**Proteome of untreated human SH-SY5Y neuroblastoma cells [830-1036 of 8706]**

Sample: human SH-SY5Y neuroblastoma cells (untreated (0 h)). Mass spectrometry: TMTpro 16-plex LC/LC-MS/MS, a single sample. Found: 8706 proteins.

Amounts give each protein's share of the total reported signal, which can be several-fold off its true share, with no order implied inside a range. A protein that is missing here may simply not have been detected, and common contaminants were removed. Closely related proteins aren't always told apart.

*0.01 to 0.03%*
A0A096LPI6 (Utp12 domain-containing protein)
ABCE1 (ATP-binding cassette sub-family E member 1)
ACADM (Medium-chain specific acyl-CoA dehydrogenase, mitochondrial)
ACADVL (Very long-chain specific acyl-CoA dehydrogenase, mitochondrial)
ACAT1 (Acetyl-CoA acetyltransferase, mitochondrial)
ACSL4 (Long-chain-fatty-acid--CoA ligase 4)
ACTL6A (Actin-like protein 6A)
ACTL6B (Actin-like protein 6B)
ACTR3 (Actin-related protein 3)
ADAR (Double-stranded RNA-specific adenosine deaminase)
AIFM1 (Apoptosis-inducing factor 1, mitochondrial)
AP1B1 (AP-1 complex subunit beta-1)
ARGLU1 (Arginine and glutamate-rich protein 1)
ARPC5 (Actin-related protein 2/3 complex subunit 5)
ATP2A3 (Sarcoplasmic/endoplasmic reticulum calcium ATPase 3)
ATXN2L (Ataxin-2-like protein)
B3KXJ0 (Neurofilament light polypeptide)
B4DPT4 (cDNA FLJ59732, highly similar to Septin-6)
B7Z5V0 (cDNA FLJ53647, highly similar to Four and a half LIM domains protein 1)
BOP1 (Ribosome biogenesis protein BOP1)
C1QBP (Complement component 1 Q subcomponent-binding protein, mitochondrial)
CACNA2D1 (Voltage-dependent calcium channel subunit alpha-2/delta-1)
CAP2 (Adenylyl cyclase-associated protein 2)
CBR1 (Carbonyl reductase [NADPH] 1)
CDC37 (Hsp90 co-chaperone Cdc37)
CDK11A (Cyclin-dependent kinase 11A)
CDK11B (Cyclin-dependent kinase 11B)
CHMP5 (Charged multivesicular body protein 5)
CLASP1 (CLIP-associating protein 1)
CMBL (Carboxymethylenebutenolidase homolog)
CNDP2 (Cytosolic non-specific dipeptidase)
CNOT1 (CCR4-NOT transcription complex subunit 1)
COPG1 (Coatomer subunit gamma-1)
CORO1A (Coronin-1A)
COX4I1 (Cytochrome c oxidase subunit 4 isoform 1, mitochondrial)
CPNE3 (Copine-3)
CPSF7 (Cleavage and polyadenylation specificity factor subunit 7)
CPT2 (Carnitine O-palmitoyltransferase 2, mitochondrial)
CRNKL1 (Crooked neck-like protein 1)
CSNK1A1 (Casein kinase I isoform alpha)
CSTF2 (Cleavage stimulation factor subunit 2)
CTNND1 (Catenin delta-1)
DARS2 (Aspartate--tRNA ligase, mitochondrial)
DAZAP1 (DAZ-associated protein 1)
DBN1 (Drebrin)
DCLK2 (Serine/threonine-protein kinase DCLK2)
DDC (Aromatic-L-amino-acid decarboxylase isoform 11)
DDX1 (ATP-dependent RNA helicase DDX1)
DDX3Y (ATP-dependent RNA helicase DDX3Y)
DDX42 (ATP-dependent RNA helicase DDX42)
DHX15 (ATP-dependent RNA helicase DHX15)
DKC1 (H/ACA ribonucleoprotein complex subunit DKC1)
DNAJB1 (DnaJ homolog subfamily B member 1)
DNM2 (Dynamin-2)
DNM3 (Dynamin-3)
DOCK7 (Dedicator of cytokinesis protein 7)
DPYSL4 (Dihydropyrimidinase-related protein 4)
DYNC1LI1 (Cytoplasmic dynein 1 light intermediate chain 1)
EBNA1BP2 (Probable rRNA-processing protein EBP2)
EIF2A (Eukaryotic translation initiation factor 2A)
EIF2B3 (Translation initiation factor eIF2B subunit gamma)
EIF2S2 (Eukaryotic translation initiation factor 2 subunit 2)
EIF2S3 (Eukaryotic translation initiation factor 2 subunit 3)
EIF3D (Eukaryotic translation initiation factor 3 subunit D)
ELOC (Elongin-C)
ENAH (Protein enabled homolog)
F8VP03 (DUF3456 domain-containing protein)
FAM98B (Protein FAM98B)
FBL (rRNA 2'-O-methyltransferase fibrillarin)
FHL1 (Four and a half LIM domains protein 1)
FLOT2 (Flotillin-2)
G6PD (Glucose-6-phosphate 1-dehydrogenase)
GABARAPL2 (Gamma-aminobutyric acid receptor-associated protein-like 2)
GATAD2B (Transcriptional repressor p66-beta)
GATD3 (Glutamine amidotransferase-like class 1 domain-containing protein 3, mitochondrial)
GCN1L1 (GCN1 general control of amino-acid synthesis 1-like 1 (Yeast), isoform CRA_b)
GLOD4 (Glyoxalase domain-containing protein 4)
GOT1 (Aspartate aminotransferase, cytoplasmic)
GSS (Glutathione synthetase)
GSTO1 (Glutathione S-transferase omega-1)
GTF2A2 (Transcription initiation factor IIA subunit 2)
HDHD5 (Haloacid dehalogenase-like hydrolase domain-containing 5)
HDLBP (Vigilin)
HEATR1 (HEAT repeat-containing protein 1)
HNRNPCL1 (Heterogeneous nuclear ribonucleoprotein C-like 1)
HNRNPLL (Heterogeneous nuclear ribonucleoprotein L-like)
IRF2BP1 (Interferon regulatory factor 2-binding protein 1)
KIF2A (Kinesin-like protein KIF2A)
KIF2A_61602173_748aa
KPNA3 (Importin subunit alpha-4)
LIG3 (DNA ligase 3)
MAD1L1 (Mitotic spindle assembly checkpoint protein MAD1)
MAGED2 (Melanoma-associated antigen D2)
MAP2K2 (Dual specificity mitogen-activated protein kinase kinase 2)
MAP2K6 (Dual specificity mitogen-activated protein kinase kinase 6)
MAPK1 (Mitogen-activated protein kinase 1)
MAT2B (Methionine adenosyltransferase 2 subunit beta)
MBD3 (Methyl-CpG-binding domain protein 3)
METAP1 (Methionine aminopeptidase 1)
MOGS (Mannosyl-oligosaccharide glucosidase)
MRPL18 (Large ribosomal subunit protein uL18m)
MRPL19 (Large ribosomal subunit protein bL19m)
MTREX (Exosome RNA helicase MTR4)
MYEF2 (Myelin expression factor 2)
MYL6 (Myosin light polypeptide 6)
NCS1 (Neuronal calcium sensor 1)
NDUFB4 (NADH dehydrogenase [ubiquinone] 1 beta subcomplex subunit 4)
NDUFS2 (NADH dehydrogenase [ubiquinone] iron-sulfur protein 2, mitochondrial)
NDUFS3 (NADH dehydrogenase [ubiquinone] iron-sulfur protein 3, mitochondrial)
NDUFV2 (NADH dehydrogenase [ubiquinone] flavoprotein 2, mitochondrial)
NEFL (Neurofilament light polypeptide)
NIF3L1 (NIF3-like protein 1)
NOC4L (Nucleolar complex protein 4 homolog)
NOL11 (Nucleolar protein 11)
NUCB1 (Nucleobindin-1)
NUCKS1 (Nuclear ubiquitous casein and cyclin-dependent kinase substrate 1)
NUDT21 (Cleavage and polyadenylation specificity factor subunit 5)
NUP214 (Nucleoporin 214kDa, isoform CRA_b)
NUP58 (Nucleoporin p58/p45)
NUP98 (Nuclear pore complex protein Nup98-Nup96)
PABPN1 (Polyadenylate-binding protein 2)
PAF1 (RNA polymerase II-associated factor 1 homolog)
PFDN2 (Prefoldin subunit 2)
PGAM1 (Phosphoglycerate mutase 1)
PGAM2 (Phosphoglycerate mutase 2)
PGAM5 (Serine/threonine-protein phosphatase PGAM5, mitochondrial)
PIR (Pirin)
PLAA (Phospholipase A-2-activating protein)
PMPCA (Mitochondrial-processing peptidase subunit alpha)
PMPCB (Mitochondrial-processing peptidase subunit beta)
POLD1 (DNA polymerase delta catalytic subunit)
POR (NADPH--cytochrome P450 reductase)
PPM1G (Protein phosphatase 1G)
PPP1R10 (Serine/threonine-protein phosphatase 1 regulatory subunit 10)
PPP1R9B (Neurabin-2)
PPT1 (Palmitoyl-protein thioesterase 1)
PRKAR2A (cAMP-dependent protein kinase type II-alpha regulatory subunit)
PRPS2 (Ribose-phosphate pyrophosphokinase 2)
PSMA6 (Proteasome subunit alpha type-6)
PSMB1 (Proteasome subunit beta type-1)
PSMD3 (26S proteasome non-ATPase regulatory subunit 3)
PSMD8 (26S proteasome non-ATPase regulatory subunit 8)
Q8NFH9 (MLL/SEPTIN6 fusion protein)
Q96MD3 (cDNA FLJ32537 fis, clone SMINT2000400, highly similar to Homo sapiens FRG1 mRNA)
QARS1 (Glutamine--tRNA ligase)
RAB6A (Ras-related protein Rab-6A)
RAB8A (Ras-related protein Rab-8A)
RANGAP1 (Ran GTPase-activating protein 1)
RBM39 (RNA-binding protein 39)
RCN2 (Reticulocalbin-2)
RECQL (ATP-dependent DNA helicase Q1)
RFC2 (Replication factor C subunit 2)
RPL18A (Large ribosomal subunit protein eL20)
RPL22 (Large ribosomal subunit protein eL22)
RPL24 (Large ribosomal subunit protein eL24)
RPL38 (Large ribosomal subunit protein eL38)
RPS5 (Small ribosomal subunit protein uS7)
RTCB (RNA-splicing ligase RtcB homolog)
RTL1 (Retrotransposon-like protein 1)
RTRAF (RNA transcription, translation and transport factor protein)
SAE1 (SUMO-activating enzyme subunit 1)
SARS1 (Serine--tRNA ligase, cytoplasmic)
SART1 (U4/U6.U5 tri-snRNP-associated protein 1)
SBDS (Ribosome maturation protein SBDS)
SCAMP3 (Secretory carrier-associated membrane protein 3)
SCRN1 (Secernin-1)
SDHB (Succinate dehydrogenase [ubiquinone] iron-sulfur subunit, mitochondrial)
SLC25A12 (Electrogenic aspartate/glutamate antiporter SLC25A12, mitochondrial)
SLC25A24 (Mitochondrial adenyl nucleotide antiporter SLC25A24)
SLC2A1 (Solute carrier family 2, facilitated glucose transporter member 1)
SLTM (SAFB-like transcription modulator)
SNRNP70 (U1 small nuclear ribonucleoprotein 70 kDa)
SOD2 (Superoxide dismutase [Mn], mitochondrial)
SON (Protein SON)
SORD (Sorbitol dehydrogenase)
SRP72 (Signal recognition particle subunit SRP72)
SRPK2 (SRSF protein kinase 2)
SRRM2 (Serine/arginine repetitive matrix protein 2)
STAG1 (Cohesin subunit SA-1)
STAU1 (Double-stranded RNA-binding protein Staufen homolog 1)
STOML2 (Stomatin-like protein 2, mitochondrial)
SUGP2 (SURP and G-patch domain-containing protein 2)
SUPT5H (Transcription elongation factor SPT5)
SURF6 (Surfeit locus protein 6)
TARS1 (Threonine--tRNA ligase 1, cytoplasmic)
TBL3 (Transducin beta-like protein 3)
TFAM (Transcription factor A, mitochondrial)
TIPRL (TIP41-like protein)
TMED4 (Transmembrane emp24 domain-containing protein 4)
TMED7 (Transmembrane emp24 domain-containing protein 7)
TNPO1 (Transportin-1)
TOP1MT (DNA topoisomerase I, mitochondrial)
TRA2A (Transformer-2 protein homolog alpha)
TRA2B (Transformer-2 protein homolog beta)
TROPH (Polytrophin)
TTN (Titin)
TWNK (Twinkle mtDNA helicase)
UBA2 (SUMO-activating enzyme subunit 2)
UBE2V1 (Ubiquitin-conjugating enzyme E2 variant 1)
UBXN1 (UBX domain-containing protein 1)
UFC1 (Ubiquitin-fold modifier-conjugating enzyme 1)
UPF1 (Regulator of nonsense transcripts 1)
USP14 (Ubiquitin carboxyl-terminal hydrolase 14)
VCL (Vinculin)
VPS29 (Vacuolar protein sorting-associated protein 29)
VPS4A (Vacuolar protein sorting-associated protein 4A)
ZNF638 (Zinc finger protein 638)